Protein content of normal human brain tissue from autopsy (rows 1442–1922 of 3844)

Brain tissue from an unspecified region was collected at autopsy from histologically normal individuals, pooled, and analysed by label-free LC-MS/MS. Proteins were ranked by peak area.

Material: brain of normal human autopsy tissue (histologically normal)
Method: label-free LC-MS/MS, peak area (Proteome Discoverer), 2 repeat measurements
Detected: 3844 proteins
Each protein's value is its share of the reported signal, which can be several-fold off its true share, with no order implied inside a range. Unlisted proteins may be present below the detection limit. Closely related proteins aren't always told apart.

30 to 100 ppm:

| symbol | description |
| --- | --- |
| ABI1 | Abl interactor 1 |
| ABLIM2 | Actin-binding LIM protein 2 |
| ACAD9 | Complex I assembly factor ACAD9, mitochondrial |
| ACADM | Medium-chain specific acyl-CoA dehydrogenase, mitochondrial |
| ACADSB | Short/branched chain specific acyl-CoA dehydrogenase, mitochondrial |
| ACSL4 | Long-chain-fatty-acid--CoA ligase 4 |
| ACSL5 | Long-chain-fatty-acid--CoA ligase 5 |
| ACSL6 | Long-chain-fatty-acid--CoA ligase 6 |
| ADCY1 | Adenylate cyclase type 1 |
| AIMP1 | Aminoacyl tRNA synthase complex-interacting multifunctional protein 1 |
| AIMP2 | Aminoacyl tRNA synthase complex-interacting multifunctional protein 2 |
| AK4 | Adenylate kinase 4, mitochondrial |
| AKR7A3 | Aldo-keto reductase family 7 member A3 |
| ALAD | Delta-aminolevulinic acid dehydratase |
| ANKFY1 | Rabankyrin-5 |
| ANXA1 | Annexin A1 |
| APPL1 | DCC-interacting protein 13-alpha |
| ARHGEF7 | Rho guanine nucleotide exchange factor 7 |
| ARMC1 | Armadillo repeat-containing protein 1 |
| ARMC10 | Armadillo repeat-containing protein 10 |
| ARPC5L | Actin-related protein 2/3 complex subunit 5-like protein |
| ATL2 | Atlastin-2 |
| ATOX1 | Copper transport protein ATOX1 |
| BABAM2 | BRISC and BRCA1-A complex member 2 |
| BAG6 | Large proline-rich protein BAG6 |
| BCL2L13 | Bcl-2-like protein 13 |
| BLVRB | Flavin reductase (NADPH) |
| BRK1 | Protein BRICK1 |
| C11orf54 | Ester hydrolase C11orf54 |
| C11orf68 | UPF0696 protein C11orf68 |
| C2CD2L | Phospholipid transfer protein C2CD2L |
| C3 | Complement C3 |
| CALML3 | Calmodulin-like protein 3 |
| CCAR2 | Cell cycle and apoptosis regulator protein 2 |
| CCDC6 | Coiled-coil domain-containing protein 6 |
| CCT6B | T-complex protein 1 subunit zeta-2 |
| CDH13 | Cadherin-13 |
| CDK14 | Cyclin-dependent kinase 14 |
| CHCHD3 | MICOS complex subunit MIC19 |
| CHMP6 | Charged multivesicular body protein 6 |
| CHN1 | N-chimaerin |
| CHP1 | Calcineurin B homologous protein 1 |
| CKAP5 | Cytoskeleton-associated protein 5 |
| CLASP1 | CLIP-associating protein 1 |
| COA3 | Cytochrome c oxidase assembly factor 3 homolog, mitochondrial |
| COPS7A | COP9 signalosome complex subunit 7a |
| COPZ1 | Coatomer subunit zeta-1 |
| CORO2B | Coronin-2B |
| CRK | Adapter molecule crk |
| CTNND2 | Catenin delta-2 |
| CUL5 | Cullin-5 |
| CYB5R2 | NADH-cytochrome b5 reductase 2 |
| DBT | Lipoamide acyltransferase component of branched-chain alpha-keto acid dehydrogenase complex, mitochondrial |
| DDX3Y | ATP-dependent RNA helicase DDX3Y |
| DIABLO | Diablo IAP-binding mitochondrial protein |
| DIAPH1 | Protein diaphanous homolog 1 |
| DLG3 | Disks large homolog 3 |
| DMD | Dystrophin |
| DNAJB4 | DnaJ homolog subfamily B member 4 |
| DNAJC11 | DnaJ homolog subfamily C member 11 |
| DTD1 | D-aminoacyl-tRNA deacylase 1 |
| DUT | Deoxyuridine 5'-triphosphate nucleotidohydrolase, mitochondrial |
| DYNLT3 | Dynein light chain Tctex-type 3 |
| EEA1 | Early endosome antigen 1 |
| EML5 | Echinoderm microtubule-associated protein-like 5 |
| EML6 | Echinoderm microtubule-associated protein-like 6 |
| ENDOD1 | Endonuclease domain-containing 1 protein |
| ERLIN2 | Erlin-2 |
| ERO1B | ERO1-like protein beta |
| ERP44 | Endoplasmic reticulum resident protein 44 |
| ETFDH | Electron transfer flavoprotein-ubiquinone oxidoreductase, mitochondrial |
| FAM120A | Constitutive coactivator of PPAR-gamma-like protein 1 |
| FECH | Ferrochelatase, mitochondrial |
| FMNL3 | Formin-like protein 3 |
| FN3K | Fructosamine-3-kinase |
| FTH1 | Ferritin heavy chain |
| FUS | RNA-binding protein FUS |
| GABRG2 | Gamma-aminobutyric acid receptor subunit gamma-2 |
| GATD1 | Glutamine amidotransferase-like class 1 domain-containing protein 1 |
| GCLC | Glutamate--cysteine ligase catalytic subunit |
| GLRX5 | Glutaredoxin-related protein 5, mitochondrial |
| GRIPAP1 | GRIP1-associated protein 1 |
| GSK3A | Glycogen synthase kinase-3 alpha |
| HAPLN4 | Hyaluronan and proteoglycan link protein 4 |
| HARS1 | Histidine--tRNA ligase, cytoplasmic |
| HMOX2 | Heme oxygenase 2 |
| HNRNPA0 | Heterogeneous nuclear ribonucleoprotein A0 |
| HNRNPUL2 | Heterogeneous nuclear ribonucleoprotein U-like protein 2 |
| HP | Haptoglobin |
| HUWE1 | E3 ubiquitin-protein ligase HUWE1 |
| IARS1 | Isoleucine--tRNA ligase, cytoplasmic |
| IARS2 | Isoleucine--tRNA ligase, mitochondrial |
| IGFN1 | Immunoglobulin-like and fibronectin type III domain-containing protein 1 |
| IQSEC3 | IQ motif and SEC7 domain-containing protein 3 |
| ITPA | Inosine triphosphate pyrophosphatase |
| ITPKA | Inositol-trisphosphate 3-kinase A |
| ITPKB | Inositol-trisphosphate 3-kinase B |
| ITSN2 | Intersectin-2 |
| JAM3 | Junctional adhesion molecule C |
| KCNA2 | Potassium voltage-gated channel subfamily A member 2 |
| KIF27 | Kinesin-like protein KIF27 |
| KIF7 | Kinesin-like protein KIF7 |
| KLC1 | Kinesin light chain 1 |
| KYAT1 | Kynurenine--oxoglutarate transaminase 1 |
| LGI1 | Leucine-rich glioma-inactivated protein 1 |
| LNPK | Endoplasmic reticulum junction formation protein lunapark |
| LONP1 | Lon protease homolog, mitochondrial |
| LYPLA1 | Acyl-protein thioesterase 1 |
| LYRM4 | LYR motif-containing protein 4 |
| MAPRE1 | Microtubule-associated protein RP/EB family member 1 |
| MARK4 | MAP/microtubule affinity-regulating kinase 4 |
| MARS1 | Methionine--tRNA ligase, cytoplasmic |
| MAT2B | Methionine adenosyltransferase 2 subunit beta |
| MCCC2 | Methylcrotonoyl-CoA carboxylase beta chain, mitochondrial |
| ME1 | NADP-dependent malic enzyme |
| MMUT | Methylmalonyl-CoA mutase, mitochondrial |
| MOB1B | MOB kinase activator 1B |
| MPP2 | MAGUK p55 subfamily member 2 |
| MT1H | Metallothionein-1H |
| MYDGF | Myeloid-derived growth factor |
| MYO18A | Unconventional myosin-XVIIIa |
| NAMPT | Nicotinamide phosphoribosyltransferase |
| NARS1 | Asparagine--tRNA ligase, cytoplasmic |
| NECTIN1 | Nectin-1 |
| NPTXR | Neuronal pentraxin receptor |
| NRBP1 | Nuclear receptor-binding protein |
| NRXN3 | Neurexin-3 |
| NUMB | Protein numb homolog |
| OGA | Protein O-GlcNAcase |
| OGT | UDP-N-acetylglucosamine--peptide N-acetylglucosaminyltransferase 110 kDa subunit |
| OPALIN | Opalin |
| PALS2 | Protein PALS2 |
| PCCA | Propionyl-CoA carboxylase alpha chain, mitochondrial |
| PCDH1 | Protocadherin-1 |
| PCYOX1L | Prenylcysteine oxidase 1-like |
| PDE1A | Dual specificity calcium/calmodulin-dependent 3',5'-cyclic nucleotide phosphodiesterase 1A |
| PDE1B | Dual specificity calcium/calmodulin-dependent 3',5'-cyclic nucleotide phosphodiesterase 1B |
| PEPD | Xaa-Pro dipeptidase |
| PIP4K2C | Phosphatidylinositol 5-phosphate 4-kinase type-2 gamma |
| PIP5K1C | Phosphatidylinositol 4-phosphate 5-kinase type-1 gamma |
| PITHD1 | PITH domain-containing protein 1 |
| PITPNB | Phosphatidylinositol transfer protein beta isoform |
| PLS3 | Plastin-3 |
| PPA2 | Inorganic pyrophosphatase 2, mitochondrial |
| PPP2R5E | Serine/threonine-protein phosphatase 2A 56 kDa regulatory subunit epsilon isoform |
| PREPL | Prolyl endopeptidase-like |
| PRKCSH | Glucosidase 2 subunit beta |
| PRKRA | Interferon-inducible double-stranded RNA-dependent protein kinase activator A |
| PRNP | Major prion protein |
| PSIP1 | PC4 and SFRS1-interacting protein |
| PSMA2 | Proteasome subunit alpha type-2 |
| PSMA3 | Proteasome subunit alpha type-3 |
| PSMA7 | Proteasome subunit alpha type-7 |
| PSMC3 | 26S proteasome regulatory subunit 6A |
| PSMC4 | 26S proteasome regulatory subunit 6B |
| PSMD1 | 26S proteasome non-ATPase regulatory subunit 1 |
| PSMD12 | 26S proteasome non-ATPase regulatory subunit 12 |
| PSMD7 | 26S proteasome non-ATPase regulatory subunit 7 |
| PTGR1 | Prostaglandin reductase 1 |
| PTP4A1 | Protein tyrosine phosphatase type IVA 1 |
| PTP4A2 | Protein tyrosine phosphatase type IVA 2 |
| PTPRD | Receptor-type tyrosine-protein phosphatase delta |
| PZP | Pregnancy zone protein |
| RAB27A | Ras-related protein Rab-27A |
| RAB27B | Ras-related protein Rab-27B |
| RALB | Ras-related protein Ral-B |
| RAP1GAP | Rap1 GTPase-activating protein 1 |
| RAPGEF2 | Rap guanine nucleotide exchange factor 2 |
| RARS1 | Arginine--tRNA ligase, cytoplasmic |
| RCN2 | Reticulocalbin-2 |
| RDH11 | Retinol dehydrogenase 11 |
| REEP5 | Receptor expression-enhancing protein 5 |
| RELCH | RAB11-binding protein RELCH |
| RHEB | GTP-binding protein Rheb |
| RO60 | RNA-binding protein RO60 |
| ROCK2 | Rho-associated protein kinase 2 |
| RPA3 | Replication protein A 14 kDa subunit |
| RPE | Ribulose-phosphate 3-epimerase |
| RPL11 | Large ribosomal subunit protein uL5 |
| RPL13A | Large ribosomal subunit protein uL13 |
| RPL18A | Large ribosomal subunit protein eL20 |
| RPL21 | Large ribosomal subunit protein eL21 |
| RPL22 | Large ribosomal subunit protein eL22 |
| RPL38 | Large ribosomal subunit protein eL38 |
| RPN2 | Dolichyl-diphosphooligosaccharide--protein glycosyltransferase subunit 2 |
| RPS12 | Small ribosomal subunit protein eS12 |
| RPS17 | Small ribosomal subunit protein eS17 |
| RPS4Y1 | Small ribosomal subunit protein eS4, Y isoform 1 |
| RTCA | RNA 3'-terminal phosphate cyclase |
| RTRAF | RNA transcription, translation and transport factor protein |
| RUVBL1 | RuvB-like 1 |
| SARS2 | Serine--tRNA ligase, mitochondrial |
| SBDS | Ribosome maturation protein SBDS |
| SCAI | Protein SCAI |
| SCAMP5 | Secretory carrier-associated membrane protein 5 |
| SCFD1 | Sec1 family domain-containing protein 1 |
| SCG3 | Secretogranin-3 |
| SCG5 | Neuroendocrine protein 7B2 |
| SCN2A | Sodium channel protein type 2 subunit alpha |
| SCN2B | Sodium channel regulatory subunit beta-2 |
| SCP2 | Sterol carrier protein 2 |
| SEC22B | Vesicle-trafficking protein SEC22b |
| SERBP1 | SERPINE1 mRNA-binding protein 1 |
| SH3GLB1 | Endophilin-B1 |
| SLC32A1 | Vesicular inhibitory amino acid transporter |
| SLC7A5 | Large neutral amino acids transporter small subunit 1 |
| SMAP1 | Stromal membrane-associated protein 1 |
| SNRPD3 | Small nuclear ribonucleoprotein Sm D3 |
| SNX4 | Sorting nexin-4 |
| SPR | Sepiapterin reductase |
| SPTBN4 | Spectrin beta chain, non-erythrocytic 4 |
| SRC | Proto-oncogene tyrosine-protein kinase Src |
| SRP14 | Signal recognition particle 14 kDa protein |
| SRSF5 | Serine/arginine-rich splicing factor 5 |
| STAM | Signal transducing adapter molecule 1 |
| STK39 | STE20/SPS1-related proline-alanine-rich protein kinase |
| STOM | Stomatin |
| STRAP | Serine-threonine kinase receptor-associated protein |
| SUGT1 | Protein SGT1 homolog |
| SULT4A1 | Sulfotransferase 4A1 |
| TARDBP | TAR DNA-binding protein 43 |
| TARS1 | Threonine--tRNA ligase 1, cytoplasmic |
| TBC1D24 | TBC1 domain family member 24 |
| TKFC | Triokinase/FMN cyclase |
| TLK1 | Serine/threonine-protein kinase tousled-like 1 |
| TMEM126A | Transmembrane protein 126A |
| TMEM205 | Transmembrane protein 205 |
| TMEM30A | Cell cycle control protein 50A |
| TMEM43 | Transmembrane protein 43 |
| TMPO | Lamina-associated polypeptide 2, isoforms beta/gamma |
| TOM1 | Target of Myb1 membrane trafficking protein |
| TPRG1L | Tumor protein p63-regulated gene 1-like protein |
| TRIM28 | Transcription intermediary factor 1-beta |
| TSN | Translin |
| USP13 | Ubiquitin carboxyl-terminal hydrolase 13 |
| USP7 | Ubiquitin carboxyl-terminal hydrolase 7 |
| UTRN | Utrophin |
| VCL | Vinculin |
| VGF | Neurosecretory protein VGF |
| VPS26A | Vacuolar protein sorting-associated protein 26A |
| VPS45 | Vacuolar protein sorting-associated protein 45 |
| VTA1 | Vacuolar protein sorting-associated protein VTA1 homolog |
| WASL | Actin nucleation-promoting factor WASL |
| XPNPEP1 | Xaa-Pro aminopeptidase 1 |
| YES1 | Tyrosine-protein kinase Yes |

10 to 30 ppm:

| gene name | name |
| --- | --- |
| AASDHPPT | L-aminoadipate-semialdehyde dehydrogenase-phosphopantetheinyl transferase |
| ABHD12 | Lysophosphatidylserine lipase ABHD12 |
| ABLIM1 | Actin-binding LIM protein 1 |
| ACSS1 | Acetyl-coenzyme A synthetase 2-like, mitochondrial |
| AGAP2 | Arf-GAP with GTPase, ANK repeat and PH domain-containing protein 2 |
| AIP | AH receptor-interacting protein |
| ALCAM | CD166 antigen |
| ALDH18A1 | Delta-1-pyrroline-5-carboxylate synthase |
| AMPD2 | AMP deaminase 2 |
| ANLN | Anillin |
| ANXA11 | Annexin A11 |
| APOA4 | Apolipoprotein A-IV |
| APRT | Adenine phosphoribosyltransferase |
| ARFGAP1 | ADP-ribosylation factor GTPase-activating protein 1 |
| ARHGAP26 | Rho GTPase-activating protein 26 |
| ARHGDIB | Rho GDP-dissociation inhibitor 2 |
| ARHGEF6 | Rho guanine nucleotide exchange factor 6 |
| ARPC5 | Actin-related protein 2/3 complex subunit 5 |
| ARRB1 | Beta-arrestin-1 |
| ATCAY | Caytaxin |
| ATG4B | Cysteine protease ATG4B |
| ATG7 | Ubiquitin-like modifier-activating enzyme ATG7 |
| ATPAF1 | ATP synthase mitochondrial F1 complex assembly factor 1 |
| BIN2 | Bridging integrator 2 |
| CACNB1 | Voltage-dependent L-type calcium channel subunit beta-1 |
| CACNB3 | Voltage-dependent L-type calcium channel subunit beta-3 |
| CACNB4 | Voltage-dependent L-type calcium channel subunit beta-4 |
| CACNG3 | Voltage-dependent calcium channel gamma-3 subunit |
| CAMKK2 | Calcium/calmodulin-dependent protein kinase kinase 2 |
| CAPG | Macrophage-capping protein |
| CAPRIN1 | Caprin-1 |
| CAST | Calpastatin |
| CBSL | Cystathionine beta-synthase-like protein |
| CCNY | Cyclin-Y |
| CDK18 | Cyclin-dependent kinase 18 |
| CHMP4B | Charged multivesicular body protein 4b |
| CHORDC1 | Cysteine and histidine-rich domain-containing protein 1 |
| CLIP2 | CAP-Gly domain-containing linker protein 2 |
| CLYBL | Citramalyl-CoA lyase, mitochondrial |
| CMBL | Carboxymethylenebutenolidase homolog |
| CNTFR | Ciliary neurotrophic factor receptor subunit alpha |
| COMMD4 | COMM domain-containing protein 4 |
| COPA | Coatomer subunit alpha |
| COPB2 | Coatomer subunit beta' |
| COPS5 | COP9 signalosome complex subunit 5 |
| COQ9 | Ubiquinone biosynthesis protein COQ9, mitochondrial |
| CPPED1 | Serine/threonine-protein phosphatase CPPED1 |
| CROCC2 | Ciliary rootlet coiled-coil protein 2 |
| CYTH2 | Cytohesin-2 |
| CYTH3 | Cytohesin-3 |
| DAB2IP | Disabled homolog 2-interacting protein |
| DENND2D | DENN domain-containing protein 2D |
| DGLUCY | D-glutamate cyclase, mitochondrial |
| DHRS7 | Dehydrogenase/reductase SDR family member 7 |
| DNAJB1 | DnaJ homolog subfamily B member 1 |
| DNAJB2 | DnaJ homolog subfamily B member 2 |
| DST | Dystonin |
| EFR3B | Protein EFR3 homolog B |
| EFTUD2 | 116 kDa U5 small nuclear ribonucleoprotein component |
| EIF3C | Eukaryotic translation initiation factor 3 subunit C |
| EIF4B | Eukaryotic translation initiation factor 4B |
| EIPR1 | EARP and GARP complex-interacting protein 1 |
| ELOC | Elongin-C |
| EPHA4 | Ephrin type-A receptor 4 |
| EPHB4 | Ephrin type-B receptor 4 |
| ERC2 | ERC protein 2 |
| ESYT2 | Extended synaptotagmin-2 |
| EXOC8 | Exocyst complex component 8 |
| FAM98B | Protein FAM98B |
| FARP1 | FERM, ARHGEF and pleckstrin domain-containing protein 1 |
| FBXL16 | F-box/LRR-repeat protein 16 |
| FBXO41 | F-box only protein 41 |
| FGF12 | Fibroblast growth factor 12 |
| FKBP3 | Peptidyl-prolyl cis-trans isomerase FKBP3 |
| FLNB | Filamin-B |
| FLNC | Filamin-C |
| FMNL2 | Formin-like protein 2 |
| FN3KRP | Ketosamine-3-kinase |
| FNDC1 | Fibronectin type III domain-containing protein 1 |
| FTL | Ferritin light chain |
| FYN | Tyrosine-protein kinase Fyn |
| GABRA1 | Gamma-aminobutyric acid receptor subunit alpha-1 |
| GABRB2 | Gamma-aminobutyric acid receptor subunit beta-2 |
| GAD1 | Glutamate decarboxylase 1 |
| GART | Trifunctional purine biosynthetic protein adenosine-3 |
| GAS7 | Growth arrest-specific protein 7 |
| GATM | Glycine amidinotransferase, mitochondrial |
| GCA | Grancalcin |
| GDAP1L1 | Ganglioside-induced differentiation-associated protein 1-like 1 |
| GDPD1 | Lysophospholipase D GDPD1 |
| GPR37L1 | G-protein coupled receptor 37-like 1 |
| GPRIN1 | G protein-regulated inducer of neurite outgrowth 1 |
| GRK2 | Beta-adrenergic receptor kinase 1 |
| GRK3 | G protein-coupled receptor kinase 3 |
| GRM2 | Metabotropic glutamate receptor 2 |
| GUCY1B1 | Guanylate cyclase soluble subunit beta-1 |
| HDAC1 | Histone deacetylase 1 |
| HDAC2 | Histone deacetylase 2 |
| HNMT | Histamine N-methyltransferase |
| HNRNPLL | Heterogeneous nuclear ribonucleoprotein L-like |
| HPR | Haptoglobin-related protein |
| HYCC2 | Hyccin 2 |
| IDI1 | Isopentenyl-diphosphate Delta-isomerase 1 |
| ITSN1 | Intersectin-1 |
| KARS1 | Lysine--tRNA ligase |
| KHDRBS1 | KH domain-containing, RNA-binding, signal transduction-associated protein 1 |
| KIF1A | Kinesin-like protein KIF1A |
| KIF21A | Kinesin-like protein KIF21A |
| KTN1 | Kinectin |
| LAMTOR3 | Ragulator complex protein LAMTOR3 |
| LARS1 | Leucine--tRNA ligase, cytoplasmic |
| LGALS3BP | Galectin-3-binding protein |
| LGI3 | Leucine-rich repeat LGI family member 3 |
| LLGL1 | Lethal(2) giant larvae protein homolog 1 |
| LYPLAL1 | Lysophospholipase-like protein 1 |
| MAP4K4 | Mitogen-activated protein kinase kinase kinase kinase 4 |
| MAPK12 | Mitogen-activated protein kinase 12 |
| MAPK14 | Mitogen-activated protein kinase 14 |
| MARK2 | Serine/threonine-protein kinase MARK2 |
| MBLAC2 | Acyl-coenzyme A thioesterase MBLAC2 |
| MCTS1 | Malignant T-cell-amplified sequence 1 |
| MCU | Calcium uniporter protein, mitochondrial |
| MFN2 | Mitofusin-2 |
| MGST1 | Microsomal glutathione S-transferase 1 |
| MINK1 | Misshapen-like kinase 1 |
| MOGS | Mannosyl-oligosaccharide glucosidase |
| MRPL47 | Large ribosomal subunit protein uL29m |
| MTCH1 | Mitochondrial carrier homolog 1 |
| MYLK2 | Myosin light chain kinase 2, skeletal/cardiac muscle |
| MYLK3 | Myosin light chain kinase 3 |
| NBEA | Neurobeachin |
| NCKIPSD | NCK-interacting protein with SH3 domain |
| NCS1 | Neuronal calcium sensor 1 |
| NDRG1 | Protein NDRG1 |
| NDRG3 | Protein NDRG3 |
| NDUFAF4 | NADH dehydrogenase [ubiquinone] 1 alpha subcomplex assembly factor 4 |
| NFS1 | Cysteine desulfurase |
| NHLRC2 | NHL repeat-containing protein 2 |
| NLN | Neurolysin, mitochondrial |
| NOVA1 | RNA-binding protein Nova-1 |
| NOVA2 | RNA-binding protein Nova-2 |
| NQO2 | Ribosyldihydronicotinamide dehydrogenase [quinone] |
| NUMBL | Numb-like protein |
| OSBPL1A | Oxysterol-binding protein-related protein 1 |
| OXSR1 | Serine/threonine-protein kinase OSR1 |
| PABPN1 | Polyadenylate-binding protein 2 |
| PACS1 | Phosphofurin acidic cluster sorting protein 1 |
| PARP1 | Poly [ADP-ribose] polymerase 1 |
| PCDH7 | Protocadherin-7 |
| PCYT2 | Ethanolamine-phosphate cytidylyltransferase |
| PDHA2 | Pyruvate dehydrogenase E1 component subunit alpha, testis-specific form, mitochondrial |
| PDIA4 | Protein disulfide-isomerase A4 |
| PDK3 | [Pyruvate dehydrogenase (acetyl-transferring)] kinase isozyme 3, mitochondrial |
| PFAS | Phosphoribosylformylglycinamidine synthase |
| PICK1 | PRKCA-binding protein |
| PITRM1 | Presequence protease, mitochondrial |
| PLCD1 | 1-phosphatidylinositol 4,5-bisphosphate phosphodiesterase delta-1 |
| PLCL1 | Inactive phospholipase C-like protein 1 |
| PLCXD3 | PI-PLC X domain-containing protein 3 |
| PLIN3 | Perilipin-3 |
| PLS1 | Plastin-1 |
| PLXNA2 | Plexin-A2 |
| PMM1 | Phosphomannomutase 1 |
| PNP | Purine nucleoside phosphorylase |
| POR | NADPH--cytochrome P450 reductase |
| PPFIA3 | Liprin-alpha-3 |
| PPM1A | Protein phosphatase 1A |
| PPP4C | Serine/threonine-protein phosphatase 4 catalytic subunit |
| PRKAA2 | 5'-AMP-activated protein kinase catalytic subunit alpha-2 |
| PRODH | Proline dehydrogenase 1, mitochondrial |
| PRPF19 | Pre-mRNA-processing factor 19 |
| PSMC5 | 26S proteasome regulatory subunit 8 |
| PSMD6 | 26S proteasome non-ATPase regulatory subunit 6 |
| PSME1 | Proteasome activator complex subunit 1 |
| PTGDS | Prostaglandin-H2 D-isomerase |
| PTGR3 | Prostaglandin reductase 3 |
| PTK2 | Focal adhesion kinase 1 |
| PTPRA | Receptor-type tyrosine-protein phosphatase alpha |
| QKI | KH domain-containing RNA-binding protein QKI |
| RAB23 | Ras-related protein Rab-23 |
| RAB3GAP2 | Rab3 GTPase-activating protein non-catalytic subunit |
| RALY | RNA-binding protein Raly |
| RALYL | RNA-binding Raly-like protein |
| RBP1 | Retinol-binding protein 1 |
| ROCK1 | Rho-associated protein kinase 1 |
| RPL36AL | Ribosomal protein eL42-like |
| RPL9 | Large ribosomal subunit protein uL6 |
| RYR2 | Ryanodine receptor 2 |
| SCARB2 | Lysosome membrane protein 2 |
| SCN4A | Sodium channel protein type 4 subunit alpha |
| SDR39U1 | Epimerase family protein SDR39U1 |
| SEC24C | Protein transport protein Sec24C |
| SEC31A | Protein transport protein Sec31A |
| SERPINA3 | Alpha-1-antichymotrypsin |
| SGTB | Small glutamine-rich tetratricopeptide repeat-containing protein beta |
| SLC12A2 | Solute carrier family 12 member 2 |
| SLC14A1 | Urea transporter 1 |
| SLC25A27 | Mitochondrial uncoupling protein 4 |
| SLC30A9 | Proton-coupled zinc antiporter SLC30A9, mitochondrial |
| SND1 | Staphylococcal nuclease domain-containing protein 1 |
| SNPH | Syntaphilin |
| SNRPB | Small nuclear ribonucleoprotein-associated proteins B and B' |
| SNX1 | Sorting nexin-1 |
| SNX12 | Sorting nexin-12 |
| SNX6 | Sorting nexin-6 |
| SPARCL1 | SPARC-like protein 1 |
| SRSF1 | Serine/arginine-rich splicing factor 1 |
| SRSF2 | Serine/arginine-rich splicing factor 2 |
| SRSF4 | Serine/arginine-rich splicing factor 4 |
| SRSF6 | Serine/arginine-rich splicing factor 6 |
| STK32C | Serine/threonine-protein kinase 32C |
| STRBP | Spermatid perinuclear RNA-binding protein |
| SUCLG2 | Succinate--CoA ligase [GDP-forming] subunit beta, mitochondrial |
| SYNGR2 | Synaptogyrin-2 |
| TACO1 | Translational activator of cytochrome c oxidase 1 |
| TBC1D17 | TBC1 domain family member 17 |
| TBC1D4 | TBC1 domain family member 4 |
| TBCD | Tubulin-specific chaperone D |
| TCEAL3 | Transcription elongation factor A protein-like 3 |
| TCEAL5 | Transcription elongation factor A protein-like 5 |
| TCEAL6 | Transcription elongation factor A protein-like 6 |
| TIPRL | TIP41-like protein |
| TMED7 | Transmembrane emp24 domain-containing protein 7 |
| TNIK | TRAF2 and NCK-interacting protein kinase |
| TOM1L2 | TOM1-like protein 2 |
| TRIM3 | Tripartite motif-containing protein 3 |
| TSNAX | Translin-associated protein X |
| UBQLN2 | Ubiquilin-2 |
| UGGT1 | UDP-glucose:glycoprotein glucosyltransferase 1 |
| USO1 | General vesicular transport factor p115 |
| USP46 | Ubiquitin carboxyl-terminal hydrolase 46 |
| VAC14 | Protein VAC14 homolog |
| VPS26B | Vacuolar protein sorting-associated protein 26B |
| WDR33 | pre-mRNA 3' end processing protein WDR33 |
| WDR37 | WD repeat-containing protein 37 |
| WIPI2 | WD repeat domain phosphoinositide-interacting protein 2 |